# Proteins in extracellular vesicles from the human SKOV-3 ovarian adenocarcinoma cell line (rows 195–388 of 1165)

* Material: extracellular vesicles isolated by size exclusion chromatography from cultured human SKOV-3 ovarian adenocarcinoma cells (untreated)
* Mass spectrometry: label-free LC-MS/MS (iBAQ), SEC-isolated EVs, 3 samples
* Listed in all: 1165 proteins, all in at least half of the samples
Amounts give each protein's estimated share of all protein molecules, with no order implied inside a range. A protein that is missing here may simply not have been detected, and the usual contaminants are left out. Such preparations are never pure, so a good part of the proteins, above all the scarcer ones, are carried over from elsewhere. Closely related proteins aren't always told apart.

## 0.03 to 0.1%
* ATP-binding cassette sub-family F member 1 (ABCF1)
* ATP-citrate synthase (ACLY)
* Actin-related protein 2 (ACTR2)
* Actin-related protein 3 (ACTR3)
* Retinaldehyde dehydrogenase 3 (ALDH1A3)
* Annexin A4 (ANXA4)
* Annexin A5 (ANXA5)
* AP-2 complex subunit beta (AP2B1)
* AP-2 complex subunit sigma (AP2S1)
* Amyloid-beta precursor protein (APP)
* ADP-ribosylation factor 4 (ARF4)
* ADP-ribosylation factor 6 (ARF6)
* Rho GDP-dissociation inhibitor 1 (ARHGDIA)
* Actin-related protein 2/3 complex subunit 3 (ARPC3)
* Actin-related protein 2/3 complex subunit 4 (ARPC4)
* Arrestin domain-containing protein 1 (ARRDC1)
* Mitotic checkpoint protein BUB3 (BUB3)
* Calpain small subunit 1 (CAPNS1)
* F-actin-capping protein subunit alpha-1 (CAPZA1)
* Cadherin-1 (CDH1)
* Cadherin-3 (CDH3)
* Cyclin-dependent kinase 1 (CDK1)
* Chloride intracellular channel protein 1 (CLIC1)
* Calsyntenin-1 (CLSTN1)
* Clathrin light chain B (CLTB)
* 2',3'-cyclic-nucleotide 3'-phosphodiesterase (CNP)
* Copine-3 (CPNE3)
* Macrophage colony-stimulating factor 1 (CSF1)
* Cystatin-B (CSTB)
* Catenin delta-1 (CTNND1)
* Src substrate cortactin (CTTN)
* ATP-dependent RNA helicase A (DHX9)
* Early endosome antigen 1 (EEA1)
* Elongation factor 1-beta (EEF1B2)
* Eukaryotic translation initiation factor 2 subunit 3 (EIF2S3/EIF2S3B)
* Eukaryotic translation initiation factor 3 subunit A (EIF3A)
* Eukaryotic translation initiation factor 3 subunit L (EIF3L)
* Eukaryotic translation initiation factor 4E (EIF4E)
* Eukaryotic translation initiation factor 5A-1 (EIF5A/EIF5A2/EIF5AL1)
* Epithelial cell adhesion molecule (EPCAM)
* Ephrin type-A receptor 2 (EPHA2)
* Protein eva-1 homolog B (EVA1B)
* Ezrin (EZR)
* Filamin-A (FLNA)
* Flotillin-1 (FLOT1)
* Rab GDP dissociation inhibitor beta (GDI2)
* PDZ domain-containing protein GIPC1 (GIPC1)
* Retinoic acid-induced protein 3 (GPRC5A)
* Heterogeneous nuclear ribonucleoproteins A2/B1 (HNRNPA2B1)
* Heterogeneous nuclear ribonucleoprotein A3 (HNRNPA3)
* Heterogeneous nuclear ribonucleoproteins C1/C2 (HNRNPC/HNRNPCL4/HNRNPCL1/…)
* Heat shock 70 kDa protein 4 (HSPA4)
* Endoplasmic reticulum chaperone BiP (HSPA5)
* Heat shock protein beta-1 (HSPB1)
* Ras GTPase-activating-like protein IQGAP1 (IQGAP1)
* IST1 homolog (IST1)
* Integrin beta-6 (ITGB6)
* Junction plakoglobin (JUP)
* Importin subunit alpha-1 (KPNA2)
* Importin subunit beta-1 (KPNB1)
* Keratin, type I cytoskeletal 18 (KRT18)
* Laminin subunit gamma-2 (LAMC2)
* Lysosome-associated membrane glycoprotein 1 (LAMP1)
* Plastin-2 (LCP1)
* L-lactate dehydrogenase B chain (LDHB)
* Lysyl oxidase homolog 2 (LOXL2)
* Cation-dependent mannose-6-phosphate receptor (M6PR)
* Nucleosome assembly protein 1-like 1 (NAP1L1)
* Glycylpeptide N-tetradecanoyltransferase 1 (NMT1)
* 5'-nucleotidase (NT5E)
* Ornithine aminotransferase, mitochondrial (OAT)
* Occludin (OCLN)
* Protein kinase C and casein kinase substrate in neurons protein 3 (PACSIN3)
* ATP-dependent 6-phosphofructokinase, platelet type (PFKP)
* Phosphoglycerate mutase 1 (PGAM1)
* Phosphoglycerate kinase 1 (PGK1)
* D-3-phosphoglycerate dehydrogenase (PHGDH)
* Phospholipid transfer protein (PLTP)
* Peroxiredoxin-6 (PRDX6)
* Protein arginine N-methyltransferase 1 (PRMT1)
* Protein arginine N-methyltransferase 5 (PRMT5)
* Proteasome subunit alpha type-5 (PSMA5)
* 26S proteasome regulatory subunit 4 (PSMC1)
* 26S proteasome regulatory subunit 7 (PSMC2)
* 26S proteasome regulatory subunit 6A (PSMC3)
* 26S proteasome regulatory subunit 6B (PSMC4)
* 26S proteasome regulatory subunit 8 (PSMC5)
* 26S proteasome regulatory subunit 10B (PSMC6)
* 26S proteasome non-ATPase regulatory subunit 1 (PSMD1)
* 26S proteasome non-ATPase regulatory subunit 11 (PSMD11)
* 26S proteasome non-ATPase regulatory subunit 2 (PSMD2)
* 26S proteasome non-ATPase regulatory subunit 3 (PSMD3)
* 26S proteasome non-ATPase regulatory subunit 6 (PSMD6)
* Prostaglandin E synthase 3 (PTGES3)
* Poliovirus receptor (PVR)
* Ras-related protein Rab-13 (RAB13)
* Ras-related protein Rab-2A (RAB2A)
* Small ribosomal subunit protein RACK1 (RACK1)
* Histone-binding protein RBBP7 (RBBP7)
* Rho-related GTP-binding protein RhoC (RHOC/RHOA)
* Rho-related GTP-binding protein RhoG (RHOG)
* Large ribosomal subunit protein uL3 (RPL3)
* Large ribosomal subunit protein eL30 (RPL30)
* Large ribosomal subunit protein eL31 (RPL31)
* Large ribosomal subunit protein eL38 (RPL38)
* Large ribosomal subunit protein uL10 (RPLP0/RPLP0P6)
* Small ribosomal subunit protein eS10 (RPS10/RPS10P5)
* Small ribosomal subunit protein uS8 (RPS15A)
* Small ribosomal subunit protein eS24 (RPS24)
* Ribosomal protein eS27-like (RPS27L)
* Small ribosomal subunit protein eS28 (RPS28)
* Small ribosomal subunit protein eS1 (RPS3A)
* Small ribosomal subunit protein uS7 (RPS5)
* Small ribosomal subunit protein eS7 (RPS7)
* Ras-related protein R-Ras (RRAS)
* RNA-splicing ligase RtcB homolog (RTCB)
* Protein S100-A16 (S100A16)
* Serine--tRNA ligase, cytoplasmic (SARS1)
* Septin-7 (SEPTIN7)
* Equilibrative nucleoside transporter 1 (SLC29A1)
* Solute carrier family 2, facilitated glucose transporter member 1 (SLC2A1)
* Synaptosomal-associated protein 23 (SNAP23)
* Small nuclear ribonucleoprotein Sm D1 (SNRPD1)
* Small nuclear ribonucleoprotein Sm D2 (SNRPD2)
* Proto-oncogene tyrosine-protein kinase Src (SRC)
* Sorcin (SRI)
* Serine/arginine-rich splicing factor 1 (SRSF1)
* Serine/arginine-rich splicing factor 3 (SRSF3)
* Lupus La protein (SSB)
* Single-stranded DNA-binding protein, mitochondrial (SSBP1)
* Hsc70-interacting protein (ST13/ST13P4/ST13P5)
* Serine-threonine kinase receptor-associated protein (STRAP)
* Tumor-associated calcium signal transducer 2 (TACSTD2)
* Transgelin-2 (TAGLN2)
* Transferrin receptor protein 1 (TFRC)
* Protein-glutamine gamma-glutamyltransferase 2 (TGM2)
* Transketolase (TKT)
* Talin-1 (TLN1)
* Tropomyosin alpha-4 chain (TPM4)
* Tetraspanin-14 (TSPAN14)
* Thiosulfate sulfurtransferase (TST)
* Tubulin--tyrosine ligase-like protein 12 (TTLL12)
* Tubulin alpha-4A chain (TUBA4A)
* Tubulin beta-6 chain (TUBB6)
* Ubiquitin-like modifier-activating enzyme 1 (UBA1)
* Vesicle-associated membrane protein 3 (VAMP3/VAMP2)
* WD repeat-containing protein 1 (WDR1)
* X-ray repair cross-complementing protein 5 (XRCC5)
* X-ray repair cross-complementing protein 6 (XRCC6)
* 14-3-3 protein eta (YWHAH)

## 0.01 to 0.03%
* Adenine phosphoribosyltransferase (APRT)
* CD82 antigen (CD82)
* Collagen alpha-1(VI) chain (COL6A1)
* Coatomer subunit zeta-1 (COPZ1)
* Coactosin-like protein (COTL1)
* Casein kinase II subunit alpha (CSNK2A1/CSNK2A3)
* Catenin beta-1 (CTNNB1)
* DnaJ homolog subfamily A member 1 (DNAJA1)
* Cytoplasmic dynein 1 intermediate chain 2 (DYNC1I2)
* Eukaryotic translation initiation factor 3 subunit B (EIF3B)
* Eukaryotic translation initiation factor 3 subunit E (EIF3E)
* Eukaryotic translation initiation factor 6 (EIF6)
* RNA-binding protein FUS (FUS)
* Glypican-1 (GPC1)
* High mobility group protein HMG-I/HMG-Y (HMGA1)
* Stress-70 protein, mitochondrial (HSPA9)
* Heat shock protein 105 kDa (HSPH1)
* Neutrophil gelatinase-associated lipocalin (LCN2)
* Protein lin-7 homolog C (LIN7C/LIN7A)
* Tyrosine-protein kinase Lyn (LYN)
* Matrilin-2 (MATN2)
* Metastasis-associated protein MTA2 (MTA2)
* C-1-tetrahydrofolate synthase, cytoplasmic (MTHFD1)
* Protein numb homolog (NUMB)
* Proliferation-associated protein 2G4 (PA2G4)
* Serine/threonine-protein phosphatase PP1-alpha catalytic subunit (PPP1CA)
* Proteasome subunit alpha type-1 (PSMA1)
* Proteasome subunit alpha type-3 (PSMA3)
* Proteasome subunit alpha type-7 (PSMA7/PSMA8)
* 26S proteasome non-ATPase regulatory subunit 12 (PSMD12)
* Ras-related protein Ral-B (RALB)
* Large ribosomal subunit protein uL11 (RPL12)
* Large ribosomal subunit protein uL14 (RPL23)
* Small ribosomal subunit protein eS12 (RPS12)
* Monocarboxylate transporter 4 (SLC16A3)
* Choline transporter-like protein 2 (SLC44A2)
* U1 small nuclear ribonucleoprotein 70 kDa (SNRNP70)
* Sushi repeat-containing protein SRPX2 (SRPX2)
* Serine/arginine-rich splicing factor 7 (SRSF7)
* Stomatin (STOM)
* Transforming growth factor-beta-induced protein ig-h3 (TGFBI)
* Triosephosphate isomerase (TPI1)
* Uridine phosphorylase 1 (UPP1)
* Vang-like protein 1 (VANGL1)